isp Major intracellular serine protease, Bacillus subtilis

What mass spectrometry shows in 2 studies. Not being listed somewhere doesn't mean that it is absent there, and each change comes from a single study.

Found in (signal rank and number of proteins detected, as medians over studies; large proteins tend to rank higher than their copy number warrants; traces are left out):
  spores and germinating cells | rank 590 of 1500 (1 study)
  pellicle biofilm | rank 1100 of 2500 (1 study)

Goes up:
  pellicle biofilm of Bacillus subtilis NCIB 3610; 20 h vs 8 h of biofilm growth: 6.4-fold (n=3)
  pellicle biofilm of Bacillus subtilis NCIB 3610; 32 h vs 8 h of biofilm growth: 12-fold (n=3)